Title: Rattus norvegicus Gpn1 – GPN-loop GTPase

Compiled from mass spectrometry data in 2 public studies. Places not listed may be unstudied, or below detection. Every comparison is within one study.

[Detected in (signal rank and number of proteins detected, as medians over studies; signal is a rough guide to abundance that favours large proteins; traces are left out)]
kidney; rank 3400 of 5100 (1 study)
testis; rank 3800 of 5600 (1 study)
INS-1E cells; rank 5600 of 10000 (1 study)